Proximity proteome of an H3K4me3 reader (TAF3 PHD finger) in mouse embryonic stem cells

Mouse embryonic stem cells stably expressed the PHD finger of TAF3, a TFIID subunit, fused to the biotin ligase BASU. The TAF3 PHD finger binds histone H3 trimethylated at lysine 4, a mark of active and poised promoters. Biotinylated nuclear proteins were enriched with streptavidin and compared with those labelled by nuclear BASU lacking a reader domain.

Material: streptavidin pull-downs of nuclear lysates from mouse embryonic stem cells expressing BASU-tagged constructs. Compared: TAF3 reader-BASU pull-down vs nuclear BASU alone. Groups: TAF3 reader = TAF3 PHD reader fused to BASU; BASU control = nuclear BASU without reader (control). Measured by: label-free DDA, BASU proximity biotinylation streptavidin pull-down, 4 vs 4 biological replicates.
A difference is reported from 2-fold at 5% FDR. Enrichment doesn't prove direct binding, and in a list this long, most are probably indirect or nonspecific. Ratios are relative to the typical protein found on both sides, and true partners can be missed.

Of 517 proteins compared, 117 were enriched.

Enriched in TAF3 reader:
Taf3 (Transcription initiation factor TFIID subunit 3) [Q5HZG4]: 120x, 4/4 agree, q=1e-07; Epc2 (Enhancer of polycomb homolog 2) [Q8C0I4]: 60x, 4/4 agree, q=4e-06; Jarid2 (Protein Jumonji) [Q62315]: 48x, 4/4 agree, q=3e-06; Taf1 (Transcription initiation factor TFIID subunit 1) [Q80UV9]: 31x, 4/4 agree, q=2e-09; Aff4 (AF4/FMR2 family member 4) [Q9ESC8]: 27x, 4/4 agree, q=9e-06; Brd2 (Bromodomain-containing protein 2) [Q7JJ13]: 24x, 4/4 agree, q=3e-07; Aff1 (AF4/FMR2 family member 1) [O88573]: 20x, 4/4 agree, q=4e-05; Bcor (BCL-6 corepressor) [Q8CGN4]: 17x, 4/4 agree, q=2e-05; Kdm2a (Lysine-specific demethylase 2A) [P59997]: 16x, 4/4 agree, q=2e-06; Brd7 (Bromodomain-containing protein 7) [O88665]: 13x, 4/4 agree, q=9e-05; Kansl1 (KAT8 regulatory NSL complex subunit 1) [Q80TG1]: 12x, 4/4 agree, q=9e-08; Bbx (HMG box transcription factor BBX) [Q8VBW5]: 10x, 4/4 agree, q=3e-05; Taf6 (Transcription initiation factor TFIID subunit 6) [Q62311]: 9.4x, 4/4 agree, q=4e-07; Samd1 (Sterile alpha motif domain-containing protein 1) [D3YXK1]: 9.4x, 4/4 agree, q=5e-07; Ints12 (Integrator complex subunit 12) [Q9D168]: 8.6x, 4/4 agree, q=3e-06; Taf9/Taf9b (Transcription initiation factor TFIID subunit 9) [Q8VI33]: 7.7x, 4/4 agree, q=3e-05; Nfrkb (Nuclear factor related to kappa-B-binding protein) [Q6PIJ4]: 7.5x, 4/4 agree, q=1e-05.
Phf20 (PHD finger protein 20) [Q8BLG0]: 7.2x, 4/4 agree, q=4e-06; Yeats4 (YEATS domain-containing protein 4) [Q9CR11]: 6.7x, 4/4 agree, q=0.0001; Emsy (BRCA2-interacting transcriptional repressor EMSY) [Q8BMB0]: 6.7x, 4/4 agree, q=4e-07; Epc1 (Enhancer of polycomb homolog 1) [Q8C9X6]: 6.7x, 4/4 agree, q=1e-06; Mtf2 (Metal-response element-binding transcription factor 2) [Q02395]: 6.6x, 4/4 agree, q=1e-05; Ddx18 (ATP-dependent RNA helicase DDX18) [Q8K363]: 5.7x, 4/4 agree, q=0.0006; Kmt2a (Histone-lysine N-methyltransferase 2A) [P55200]: 5.3x, 4/4 agree, q=3e-07; Casp8ap2 (CASP8-associated protein 2) [Q9WUF3]: 5.1x, 4/4 agree, q=5e-06; Nipbl (Nipped-B-like protein) [Q6KCD5]: 5x, 4/4 agree, q=0.0002; Tet1 (Methylcytosine dioxygenase TET1) [Q3URK3]: 4.9x, 4/4 agree, q=1e-07; Vps72 (Vacuolar protein sorting-associated protein 72 homolog) [Q62481]: 4.6x, 4/4 agree, q=4e-05; Brd4 (Bromodomain-containing protein 4) [Q9ESU6]: 4.6x, 4/4 agree, q=2e-05; Kmt2b (Histone-lysine N-methyltransferase 2B) [O08550]: 4.5x, 4/4 agree, q=2e-06; Atad5 (ATPase family AAA domain-containing protein 5) [Q4QY64]: 4.4x, 4/4 agree, q=1e-05; Znf518b (Zinc finger protein 518B) [B2RRE4]: 4.3x, 4/4 agree, q=0.0005; Ep400 (E1A-binding protein p400) [Q8CHI8]: 4.2x, 4/4 agree, q=3e-07; Ddx21 (Nucleolar RNA helicase 2) [Q9JIK5]: 4.2x, 4/4 agree, q=4e-05.
Bicral (BRD4-interacting chromatin-remodeling complex-associated protein-like) [Q8CHH5]: 4.2x, 4/4 agree, q=0.0004; Arid2 (AT-rich interactive domain-containing protein 2) [E9Q7E2]: 4.1x, 4/4 agree, q=0.0003; Srcap (Snf2-related CREBBP activator protein) [A0A087WQ44]: 4x, 4/4 agree, q=0.0003; Klf4 (Krueppel-like factor 4) [Q60793]: 4x, 4/4 agree, q=0.0001; Zscan21 (Zinc finger and SCAN domain-containing protein 21) [Q07231]: 4x, 4/4 agree, q=0.001; Elf2 (ETS-related transcription factor Elf-2) [Q9JHC9]: 3.9x, 4/4 agree, q=5e-05; Nop2 (28S rRNA (cytosine-C(5))-methyltransferase) [Q922K7]: 3.9x, 4/4 agree, q=0.0002; Ccnt2 (Cyclin-T2) [Q7TQK0]: 3.8x, 4/4 agree, q=0.02; Phc1 (Polyhomeotic-like protein 1) [Q64028]: 3.8x, 4/4 agree, q=4e-05; Nol8 (Nucleolar protein 8) [Q3UHX0]: 3.6x, 4/4 agree, q=3e-06; Glyr1 (Cytokine-like nuclear factor N-PAC) [Q922P9]: 3.6x, 4/4 agree, q=0.01; Cecr2 (Chromatin remodeling regulator CECR2) [E9Q2Z1]: 3.6x, 4/4 agree, q=1e-05; Tcof1 (Treacle protein) [O08784]: 3.6x, 4/4 agree, q=3e-06; Mga (MAX gene-associated protein) [A2AWL7]: 3.6x, 4/4 agree, q=5e-07; Znf281 (Zinc finger protein 281) [Q99LI5]: 3.5x, 4/4 agree, q=0.0001; Adar (Double-stranded RNA-specific adenosine deaminase) [Q99MU3]: 3.5x, 4/4 agree, q=2e-05; Bahcc1 (BAH and coiled-coil domain-containing protein 1) [Q3UHR0]: 3.5x, 4/4 agree, q=0.002.
Mcph1 (Microcephalin) [Q7TT79]: 3.3x, 4/4 agree, q=0.0007; Q5XFZ0 (UPF0711 protein C18orf21 homolog): 3.2x, 4/4 agree, q=0.006; Jmjd1c (Probable JmjC domain-containing histone demethylation protein 2C) [Q69ZK6]: 3.2x, 4/4 agree, q=2e-06; Maz (Myc-associated zinc finger protein) [P56671]: 3.1x, 4/4 agree, q=0.003; Ankrd11 (Ankyrin repeat domain-containing protein 11) [E9Q4F7]: 3x, 4/4 agree, q=0.0002; Znf148 (Zinc finger protein 148) [Q61624]: 2.9x, 4/4 agree, q=0.0002; Xrcc1 (DNA repair protein XRCC1) [Q60596]: 2.9x, 4/4 agree, q=0.0002; Arid4b (AT-rich interactive domain-containing protein 4B) [A2CG63]: 2.8x, 4/4 agree, q=0.03; Sin3a (Paired amphipathic helix protein Sin3a) [Q60520]: 2.8x, 4/4 agree, q=5e-06; Zfp292 (Zinc finger protein 292) [Q9Z2U2]: 2.8x, 4/4 agree, q=7e-05; Usp36 (Ubiquitin carboxyl-terminal hydrolase 36) [B1AQJ2]: 2.7x, 4/4 agree, q=0.001; Ep300 (Histone acetyltransferase p300) [B2RWS6]: 2.7x, 4/4 agree, q=0.002; Srfbp1 (Serum response factor-binding protein 1) [Q9CZ91]: 2.7x, 4/4 agree, q=0.0007; Ints1 (Integrator complex subunit 1) [Q6P4S8]: 2.6x, 4/4 agree, q=0.0002; Nolc1 (Nucleolar and coiled-body phosphoprotein 1) [E9Q5C9]: 2.6x, 4/4 agree, q=0.0001; Zfx (Zinc finger X-chromosomal protein) [P17012]: 2.6x, 4/4 agree, q=0.03; Chd8 (Chromodomain-helicase-DNA-binding protein 8) [Q09XV5]: 2.6x, 4/4 agree, q=3e-06.
Kdm4c (Lysine-specific demethylase 4C) [Q8VCD7]: 2.6x, 4/4 agree, q=0.0002; Bptf (Bromodomain PHD finger transcription factor) [A2A654]: 2.5x, 4/4 agree, q=3e-05; Ruvbl1 (RuvB-like 1) [P60122]: 2.5x, 4/4 agree, q=5e-05; Foxk2 (Forkhead box protein K2) [Q3UCQ1]: 2.5x, 4/4 agree, q=0.0008; Mybbp1a (Myb-binding protein 1A) [Q7TPV4]: 2.5x, 4/4 agree, q=0.003; Nsd1 (Histone-lysine N-methyltransferase, H3 lysine-36 specific) [O88491]: 2.4x, 4/4 agree, q=3e-05; Bicra (BRD4-interacting chromatin-remodeling complex-associated protein) [F8VPZ9]: 2.4x, 4/4 agree, q=0.03; Rnf2 (E3 ubiquitin-protein ligase RING2) [Q9CQJ4]: 2.4x, 4/4 agree, q=9e-05; Ezh2 (Histone-lysine N-methyltransferase EZH2) [Q61188]: 2.4x, 4/4 agree, q=0.01; Ubtf (Nucleolar transcription factor 1) [P25976]: 2.3x, 4/4 agree, q=0.003; Orc2 (Origin recognition complex subunit 2) [Q60862]: 2.3x, 4/4 agree, q=0.0005; Znf532 (Zinc finger protein 532) [Q6NXK2]: 2.3x, 4/4 agree, q=0.0003; Dido1 (Death-inducer obliterator 1) [Q8C9B9]: 2.3x, 4/4 agree, q=1e-05; Hcfc1 (Host cell factor 1) [Q61191]: 2.3x, 4/4 agree, q=4e-05; Msh2 (DNA mismatch repair protein Msh2) [P43247]: 2.2x, 4/4 agree, q=0.002; Max (Protein max) [P28574]: 2.2x, 4/4 agree, q=0.0002; Baz2b (Bromodomain adjacent to zinc finger domain protein 2B) [A2AUY4]: 2.2x, 4/4 agree, q=7e-05.
L3mbtl2 (Lethal(3)malignant brain tumor-like protein 2) [P59178]: 2.2x, 4/4 agree, q=0.0003; AU041133 (Expressed sequence AU041133) [A0A0J9YVH3]: 2.2x, 2/2 agree, q=0.03; Med1 (Mediator of RNA polymerase II transcription subunit 1) [Q925J9]: 2.2x, 4/4 agree, q=0.0005; Brd9 (Bromodomain-containing protein 9) [Q3UQU0]: 2.1x, 4/4 agree, q=0.0004; Mideas (Mitotic deacetylase associated SANT domain protein) [E9Q2I4]: 2.1x, 4/4 agree, q=0.0006; Sap130 (Histone deacetylase complex subunit SAP130) [Q8BIH0]: 2.1x, 4/4 agree, q=0.002; Wiz (Protein Wiz) [O88286]: 2.1x, 4/4 agree, q=0.0001; Tcf20 (Transcription factor 20) [Q9EPQ8]: 2.1x, 4/4 agree, q=0.002; Gon4l (GON-4-like protein) [Q9DB00]: 2.1x, 4/4 agree, q=0.006; Ncoa6 (Nuclear receptor coactivator 6) [Q9JL19]: 2x, 4/4 agree, q=0.0002; Ddx47 (Probable ATP-dependent RNA helicase DDX47) [Q9CWX9]: 2x, 4/4 agree, q=0.05; Kif22 (Kinesin-like protein KIF22) [Q3V300]: 2x, 4/4 agree, q=0.01.

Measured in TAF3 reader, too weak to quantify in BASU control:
Zbtb14 (Zinc finger and BTB domain-containing protein 14) [Q08376]: 4/4 replicates; Brd10 (Bromodomain containing 10) [H3BKP8]: 4/4 replicates; L3mbtl3 (Lethal(3)malignant brain tumor-like protein 3) [Q8BLB7]: 4/4 replicates; Sp2 (Transcription factor Sp2) [Q9D2H6]: 4/4 replicates; Kdm2b (Lysine-specific demethylase 2B) [Q6P1G2]: 4/4 replicates; Taf4b (Transcription initiation factor TFIID subunit 4B) [G5E8Z2]: 4/4 replicates; Bcorl1 (BCL-6 corepressor-like protein 1) [A2AQH4]: 4/4 replicates; Med26 (Mediator of RNA polymerase II transcription subunit 26) [Q7TN02]: 4/4 replicates; Ing3 (Inhibitor of growth protein 3) [Q8VEK6]: 4/4 replicates; Epop (Elongin BC and Polycomb repressive complex 2-associated protein) [Q7TNS8]: 4/4 replicates; Mllt3 (Protein AF-9) [A2AM29]: 4/4 replicates; Hmgxb4 (High mobility group protein 2-like 1) [Q80Y32]: 4/4 replicates; Mbtd1 (MBT domain-containing protein 1) [Q6P5G3]: 4/4 replicates; Taf7 (Transcription initiation factor TFIID subunit 7) [Q9R1C0]: 4/4 replicates; Mllt6 (Myeloid/lymphoid or mixed-lineage leukemia; translocated to, 6) [B1AR10]: 4/4 replicates; Taf4 (TATA-box binding protein associated factor 4) [E9QAP7]: 4/4 replicates.
Rsl1d1 (Ribosomal L1 domain-containing protein 1) [Q8BVY0]: 4/4 replicates; Trps1 (Zinc finger transcription factor Trps1) [Q925H1]: 4/4 replicates; Atxn7l2 (Ataxin 7-like 2) [Q8C8K6]: 4/4 replicates; Gm6710 (Predicted gene 14391) [A2ART0]: 4/4 replicates.

Promoter-associated machinery dominates: TFIID subunits (TAF1, TAF6, TAF9, TAF4B), super elongation complex members AFF4, AFF1 and AF-9, BRD2 and BRD4, the NuA4/TIP60 components EPC1, EPC2, YEATS4 and ING3, and the CpG island binders KDM2A, KDM2B and TET1. Polycomb-associated proteins such as JARID2, BCOR, MTF2 and EPOP are also enriched, consistent with H3K4me3 at bivalent promoters in embryonic stem cells. The very high TAF3 signal includes the reader's own TAF3 segment.